Whole-cell proteome of G1-arrested wild-type Saccharomyces cerevisiae [1-228 of 3427]

Wild-type budding yeast were arrested in G1 with the mating pheromone alpha-factor and left untreated. Whole-cell extracts were digested and quantified with isobaric tags.

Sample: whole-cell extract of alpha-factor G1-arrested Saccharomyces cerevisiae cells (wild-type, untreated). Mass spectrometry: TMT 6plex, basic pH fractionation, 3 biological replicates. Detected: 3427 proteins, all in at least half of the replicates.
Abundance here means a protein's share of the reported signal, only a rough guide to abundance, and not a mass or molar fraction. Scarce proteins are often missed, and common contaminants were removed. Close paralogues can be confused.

| rank | symbol | name | abundance (ppm) |
| --- | --- | --- | --- |
| 1 | ENO2 | Enolase 2 | 19000 |
| 2 | TDH3 | Glyceraldehyde-3-phosphate dehydrogenase 3 | 10000 |
| 3 | PGK1 | Phosphoglycerate kinase | 10000 |
| 4 | SSA1 | Heat shock protein SSA1 | 9600 |
| 5 | TEF1 | Elongation factor 1-alpha | 8800 |
| 6 | PDC1 | Pyruvate decarboxylase isozyme 1 | 8400 |
| 7 | SSB1 | Ribosome-associated molecular chaperone SSB1 | 7300 |
| 8 | HSP60 | Heat shock protein 60, mitochondrial | 5900 |
| 9 | FAS2 | Fatty acid synthase subunit alpha | 5900 |
| 10 | EFT1 | Elongation factor 2 | 5600 |
| 11 | YEF3 | Elongation factor 3A | 5600 |
| 12 | HSC82 | ATP-dependent molecular chaperone HSC82 | 5500 |
| 13 | PMA1 | Plasma membrane ATPase 1 | 4900 |
| 14 | HXK2 | Hexokinase-2 | 4500 |
| 15 | FBA1 | Fructose-bisphosphate aldolase | 4500 |
| 16 | STI1 | Heat shock protein STI1 | 4500 |
| 17 | SSE1 | Heat shock protein homolog SSE1 | 4200 |
| 18 | VMA1 | V-type proton ATPase catalytic subunit A | 4200 |
| 19 | SSC1 | Import motor subunit, mitochondrial | 4000 |
| 20 | EFB1 | Elongation factor 1-beta | 3800 |
| 21 | ACO1 | Aconitate hydratase, mitochondrial | 3600 |
| 22 | CYS4 | Cystathionine beta-synthase | 3500 |
| 23 | GPM1 | Phosphoglycerate mutase 1 | 3400 |
| 24 | TMA19 | Translationally-controlled tumor protein homolog | 3400 |
| 25 | ALA1 | Alanine--tRNA ligase, mitochondrial | 3400 |
| 26 | RPS21A | Small ribosomal subunit protein eS21A | 3400 |
| 27 | RPS12 | Small ribosomal subunit protein eS12 | 3400 |
| 28 | CDC19 | Pyruvate kinase 1 | 3300 |
| 29 | SCP160 | Protein SCP160 | 3100 |
| 30 | RPS1B | Small ribosomal subunit protein eS1B | 3100 |
| 31 | YHB1 | Flavohemoprotein | 3100 |
| 32 | FAS1 | Fatty acid synthase subunit beta | 3100 |
| 33 | ACC1 | Acetyl-CoA carboxylase | 3000 |
| 34 | ADH1 | Alcohol dehydrogenase 1 | 3000 |
| 35 | PDI1 | Protein disulfide-isomerase | 3000 |
| 36 | TPI1 | Triosephosphate isomerase | 3000 |
| 37 | CPR1 | Peptidyl-prolyl cis-trans isomerase | 3000 |
| 38 | RPL3 | Large ribosomal subunit protein uL3 | 3000 |
| 39 | HSP104 | Heat shock protein 104 | 2900 |
| 40 | KAR2 | Endoplasmic reticulum chaperone BiP | 2800 |
| 41 | PAB1 | Polyadenylate-binding protein, cytoplasmic and nuclear | 2800 |
| 42 | RPL8A | Large ribosomal subunit protein eL8A | 2600 |
| 43 | RPG1 | Eukaryotic translation initiation factor 3 subunit A | 2600 |
| 44 | IPP1 | Inorganic pyrophosphatase | 2600 |
| 45 | URA2 | Multifunctional protein URA2 | 2600 |
| 46 | BFR1 | Nuclear segregation protein BFR1 | 2600 |
| 47 | RPL15A | Large ribosomal subunit protein eL15A | 2500 |
| 48 | RPS4B | Small ribosomal subunit protein eS4B | 2500 |
| 49 | BMH2 | Protein BMH2 | 2500 |
| 50 | CDC48 | Cell division control protein 48 | 2400 |
| 51 | ADK1 | Adenylate kinase | 2300 |
| 52 | EGD1 | Nascent polypeptide-associated complex subunit beta-1 | 2300 |
| 53 | TSA1 | Peroxiredoxin TSA1 | 2300 |
| 54 | HYP2 | Eukaryotic translation initiation factor 5A-1 | 2300 |
| 55 | RPL10 | Large ribosomal subunit protein uL16 | 2300 |
| 56 | ALD6 | Magnesium-activated aldehyde dehydrogenase, cytosolic | 2300 |
| 57 | ATP2 | ATP synthase subunit beta, mitochondrial | 2300 |
| 58 | FRS2 | Phenylalanine--tRNA ligase alpha subunit | 2300 |
| 59 | GRS1 | Glycine--tRNA ligase 1, mitochondrial | 2200 |
| 60 | KAP123 | Importin subunit beta-4 | 2200 |
| 61 | RPL2B | Large ribosomal subunit protein uL2B | 2200 |
| 62 | SGT2 | Small glutamine-rich tetratricopeptide repeat-containing protein 2 | 2100 |
| 63 | SSZ1 | Ribosome-associated complex subunit SSZ1 | 2100 |
| 64 | RPS31 | Ubiquitin-ribosomal protein eS31 fusion protein | 2100 |
| 65 | RPL7A | Large ribosomal subunit protein uL30A | 2100 |
| 66 | RPP2A | Large ribosomal subunit protein P2A | 2100 |
| 67 | HXK1 | Hexokinase-1 | 2100 |
| 68 | VMA2 | V-type proton ATPase subunit B | 2100 |
| 69 | SEC53 | Phosphomannomutase | 2100 |
| 70 | GPP1 | Glycerol-1-phosphate phosphohydrolase 1 | 2000 |
| 71 | KRS1 | Lysine--tRNA ligase, cytoplasmic | 2000 |
| 72 | LSP1 | Sphingolipid long chain base-responsive protein LSP1 | 2000 |
| 73 | CDC60 | Leucine--tRNA ligase, cytoplasmic | 2000 |
| 74 | QCR2 | Cytochrome b-c1 complex subunit 2, mitochondrial | 2000 |
| 75 | TY1B-OL | Transposon Ty1-OL Gag-Pol polyprotein | 2000 |
| 76 | MET6 | 5-methyltetrahydropteroyltriglutamate--homocysteine methyltransferase | 2000 |
| 77 | RPS5 | Small ribosomal subunit protein uS7 | 1900 |
| 78 | PFK1 | ATP-dependent 6-phosphofructokinase subunit alpha | 1900 |
| 79 | ENO1 | Enolase 1 | 1900 |
| 80 | RPP0 | Large ribosomal subunit protein uL10 | 1900 |
| 81 | ACT1 | Actin | 1900 |
| 82 | TKL1 | Transketolase 1 | 1900 |
| 83 | SEC31 | Protein transport protein SEC31 | 1800 |
| 84 | OLA1 | Obg-like ATPase 1 | 1800 |
| 85 | RPL4A | Large ribosomal subunit protein uL4A | 1800 |
| 86 | GCN1 | eIF-2-alpha kinase activator GCN1 | 1800 |
| 87 | SOD1 | Superoxide dismutase [Cu-Zn] | 1800 |
| 88 | THR4 | Threonine synthase | 1800 |
| 89 | PFK2 | ATP-dependent 6-phosphofructokinase subunit beta | 1800 |
| 90 | RPL36B | Large ribosomal subunit protein eL36B | 1700 |
| 91 | RPL32 | Large ribosomal subunit protein eL32 | 1700 |
| 92 | RPS17A | Small ribosomal subunit protein eS17A | 1700 |
| 93 | RPS7A | Small ribosomal subunit protein eS7A | 1700 |
| 94 | ADE6 | Phosphoribosylformylglycinamidine synthase | 1700 |
| 95 | DUG1 | Cys-Gly metallodipeptidase DUG1 | 1700 |
| 96 | RPS6A | Small ribosomal subunit protein eS6A | 1600 |
| 97 | RPS24B | Small ribosomal subunit protein eS24B | 1600 |
| 98 | GUS1 | Glutamate--tRNA ligase, cytoplasmic | 1600 |
| 99 | ERG20 | Farnesyl pyrophosphate synthase | 1600 |
| 100 | MDH1 | Malate dehydrogenase, mitochondrial | 1600 |
| 101 | UBA1 | Ubiquitin-activating enzyme E1 1 | 1600 |
| 102 | RPS19A | Small ribosomal subunit protein eS19A | 1600 |
| 103 | RPL26B | Large ribosomal subunit protein uL24B | 1600 |
| 104 | RPL19A | Large ribosomal subunit protein eL19A | 1600 |
| 105 | PMI40 | Mannose-6-phosphate isomerase | 1600 |
| 106 | RPS2 | Small ribosomal subunit protein uS5 | 1600 |
| 107 | RPL1A | Large ribosomal subunit protein uL1A | 1600 |
| 108 | SAH1 | Adenosylhomocysteinase | 1500 |
| 109 | TIF1 | ATP-dependent RNA helicase eIF4A | 1500 |
| 110 | CCT2 | T-complex protein 1 subunit beta | 1500 |
| 111 | VMA4 | V-type proton ATPase subunit E | 1500 |
| 112 | SAM1 | S-adenosylmethionine synthase 1 | 1500 |
| 113 | PRO2 | Gamma-glutamyl phosphate reductase | 1500 |
| 114 | THS1 | Threonine--tRNA ligase, cytoplasmic | 1500 |
| 115 | ILS1 | Isoleucine--tRNA ligase, cytoplasmic | 1500 |
| 116 | VAS1 | Valine--tRNA ligase, mitochondrial | 1500 |
| 117 | GDH1 | NADP-specific glutamate dehydrogenase 1 | 1400 |
| 118 | ATP1 | ATP synthase subunit alpha, mitochondrial | 1400 |
| 119 | YDJ1 | Mitochondrial protein import protein MAS5 | 1400 |
| 120 | EDE1 | EH domain-containing and endocytosis protein 1 | 1400 |
| 121 | POR1 | Non-selective voltage-gated ion channel 1 | 1400 |
| 122 | URA1 | Dihydroorotate dehydrogenase (fumarate) | 1400 |
| 123 | ABP1 | Actin-binding protein | 1400 |
| 124 | ABF2 | ARS-binding factor 2, mitochondrial | 1400 |
| 125 | DED1 | ATP-dependent RNA helicase DED1 | 1400 |
| 126 | ZEO1 | Protein ZEO1 | 1400 |
| 127 | PSA1 | Mannose-1-phosphate guanyltransferase | 1400 |
| 128 | FUM1 | Fumarate hydratase, mitochondrial | 1400 |
| 129 | PRB1 | Cerevisin | 1400 |
| 130 | AHP1 | Peroxiredoxin AHP1 | 1400 |
| 131 | OM45 | Mitochondrial outer membrane protein OM45 | 1400 |
| 132 | ARO4 | Phospho-2-dehydro-3-deoxyheptonate aldolase, tyrosine-inhibited | 1300 |
| 133 | RPS23B | Small ribosomal subunit protein uS12B | 1300 |
| 134 | APA1 | Protein APA1 | 1300 |
| 135 | CPR6 | Peptidyl-prolyl cis-trans isomerase CPR6 | 1300 |
| 136 | RPL12A | Large ribosomal subunit protein uL11A | 1300 |
| 137 | MES1 | Methionine--tRNA ligase, cytoplasmic | 1300 |
| 138 | CCT5 | T-complex protein 1 subunit epsilon | 1300 |
| 139 | RPL16A | Large ribosomal subunit protein uL13A | 1300 |
| 140 | MLC1 | Myosin light chain 1 | 1300 |
| 141 | RPS11B | Small ribosomal subunit protein uS17B | 1300 |
| 142 | PGI1 | Glucose-6-phosphate isomerase | 1300 |
| 143 | STM1 | Suppressor protein STM1 | 1300 |
| 144 | TOM70 | Mitochondrial import receptor subunit TOM70 | 1300 |
| 145 | RPS13 | Small ribosomal subunit protein uS15 | 1300 |
| 146 | DPS1 | Aspartate--tRNA ligase, cytoplasmic | 1300 |
| 147 | YHR020W | Putative proline--tRNA ligase YHR020W | 1300 |
| 148 | YNL247W | Cysteine--tRNA ligase | 1300 |
| 149 | TEF4 | Elongation factor 1-gamma 2 | 1300 |
| 150 | CYS3 | Cystathionine gamma-lyase | 1300 |
| 151 | RPS3 | Small ribosomal subunit protein uS3 | 1300 |
| 152 | SSA2 | Heat shock protein SSA2 | 1300 |
| 153 | PYP1 | Polyol phosphate phosphatase PYP1 | 1200 |
| 154 | ATP7 | ATP synthase subunit d, mitochondrial | 1200 |
| 155 | NEW1 | [NU+] prion formation protein 1 | 1200 |
| 156 | TIF4631 | Eukaryotic initiation factor 4F subunit p150 | 1200 |
| 157 | RRP5 | rRNA biogenesis protein RRP5 | 1200 |
| 158 | HSP12 | 12 kDa heat shock protein | 1200 |
| 159 | RPS9B | Small ribosomal subunit protein uS4B | 1200 |
| 160 | TAL1 | Transaldolase | 1200 |
| 161 | HCR1 | Eukaryotic translation initiation factor 3 subunit J | 1200 |
| 162 | VPS1 | Vacuolar protein sorting-associated protein 1 | 1200 |
| 163 | PRT1 | Eukaryotic translation initiation factor 3 subunit B | 1200 |
| 164 | ILV5 | Ketol-acid reductoisomerase, mitochondrial | 1200 |
| 165 | ACS2 | Acetyl-coenzyme A synthetase 2 | 1200 |
| 166 | RPL24A | Large ribosomal subunit protein eL24A | 1200 |
| 167 | LAT1 | Dihydrolipoyllysine-residue acetyltransferase component of pyruvate dehydrogenase complex, mitochondrial | 1200 |
| 168 | RPL13B | Large ribosomal subunit protein eL13B | 1200 |
| 169 | GND1 | 6-phosphogluconate dehydrogenase, decarboxylating 1 | 1200 |
| 170 | SUP35 | Eukaryotic peptide chain release factor GTP-binding subunit | 1100 |
| 171 | GET3 | ATPase GET3 | 1100 |
| 172 | GUA1 | GMP synthase [glutamine-hydrolyzing] | 1100 |
| 173 | TIF5 | Eukaryotic translation initiation factor 5 | 1100 |
| 174 | MET17 | Homocysteine/cysteine synthase | 1100 |
| 175 | RPP2B | Large ribosomal subunit protein P2B | 1100 |
| 176 | RPL6B | Large ribosomal subunit protein eL6B | 1100 |
| 177 | TRP5 | Tryptophan synthase | 1100 |
| 178 | PET9 | ADP,ATP carrier protein 2 | 1100 |
| 179 | AIM9 | Altered inheritance of mitochondria protein 9, mitochondrial | 1100 |
| 180 | RPL28 | Large ribosomal subunit protein uL15 | 1100 |
| 181 | LHS1 | Heat shock protein 70 homolog LHS1 | 1100 |
| 182 | FPR1 | FK506-binding protein 1 | 1100 |
| 183 | RPL9B | Large ribosomal subunit protein uL6B | 1100 |
| 184 | RPA190 | DNA-directed RNA polymerase I subunit RPA190 | 1100 |
| 185 | ARC1 | tRNA-aminoacylation cofactor ARC1 | 1100 |
| 186 | APE2 | Aminopeptidase 2, mitochondrial | 1100 |
| 187 | RPS25B | Small ribosomal subunit protein eS25B | 1100 |
| 188 | GIS2 | Zinc finger protein GIS2 | 1100 |
| 189 | GLN4 | Glutamine--tRNA ligase | 1100 |
| 190 | ACB1 | Acyl-CoA-binding protein | 1100 |
| 191 | RPN12 | 26S proteasome regulatory subunit RPN12 | 1100 |
| 192 | SRV2 | Adenylyl cyclase-associated protein | 1100 |
| 193 | VMA13 | V-type proton ATPase subunit H | 1100 |
| 194 | SIS1 | Protein SIS1 | 1100 |
| 195 | ADE3 | C-1-tetrahydrofolate synthase, cytoplasmic | 1100 |
| 196 | GLT1 | Glutamate synthase [NADH] | 1100 |
| 197 | PUP2 | Proteasome subunit alpha type-5 | 1000 |
| 198 | FRS1 | Phenylalanine--tRNA ligase beta subunit | 1000 |
| 199 | TIF3 | Eukaryotic translation initiation factor 4B | 1000 |
| 200 | EGD2 | Nascent polypeptide-associated complex subunit alpha | 1000 |
| 201 | WRS1 | Tryptophan--tRNA ligase, cytoplasmic | 1000 |
| 202 | RPT5 | 26S proteasome regulatory subunit 6A | 1000 |
| 203 | HTB1 | Histone H2B.1 | 1000 |
| 204 | RVS161 | Reduced viability upon starvation protein 161 | 1000 |
| 205 | RPL18A | Large ribosomal subunit protein eL18A | 1000 |
| 206 | RPN1 | 26S proteasome regulatory subunit RPN1 | 1000 |
| 207 | LSC2 | Succinate--CoA ligase [ADP-forming] subunit beta, mitochondrial | 1000 |
| 208 | ARO1 | Pentafunctional AROM polypeptide | 1000 |
| 209 | ADE1 | Phosphoribosylaminoimidazole-succinocarboxamide synthase | 1000 |
| 210 | GPD1 | Glycerol-3-phosphate dehydrogenase [NAD(+)] 1 | 1000 |
| 211 | PIL1 | Sphingolipid long chain base-responsive protein PIL1 | 990 |
| 212 | RPS18B | Small ribosomal subunit protein uS13B | 980 |
| 213 | CUB1 | Cu(2+) suppressing and bleomycin sensitive protein 1 | 980 |
| 214 | TRX2 | Thioredoxin-2 | 980 |
| 215 | TUB2 | Tubulin beta chain | 980 |
| 216 | BBC1 | Myosin tail region-interacting protein MTI1 | 970 |
| 217 | RLI1 | Translation initiation factor RLI1 | 970 |
| 218 | TPM1 | Tropomyosin-1 | 970 |
| 219 | FUN12 | Eukaryotic translation initiation factor 5B | 970 |
| 220 | NSR1 | Nuclear localization sequence-binding protein | 970 |
| 221 | RPA135 | DNA-directed RNA polymerase I subunit RPA135 | 960 |
| 222 | MLP1 | Protein MLP1 | 960 |
| 223 | CPA2 | Carbamoyl phosphate synthase arginine-specific large chain | 960 |
| 224 | RPL23B | Large ribosomal subunit protein uL14B | 960 |
| 225 | TYS1 | Tyrosine--tRNA ligase, cytoplasmic | 950 |
| 226 | HRP1 | Nuclear polyadenylated RNA-binding protein 4 | 940 |
| 227 | PAN1 | Actin cytoskeleton-regulatory complex protein PAN1 | 940 |
| 228 | NDE1 | External NADH-ubiquinone oxidoreductase 1, mitochondrial | 940 |

Glycolytic and fermentative enzymes lead the list, among them enolase ENO2, TDH3, PGK1 and pyruvate decarboxylase PDC1. They are joined by translation elongation factors and Hsp70 and Hsp90 chaperones, as expected for yeast growing on glucose.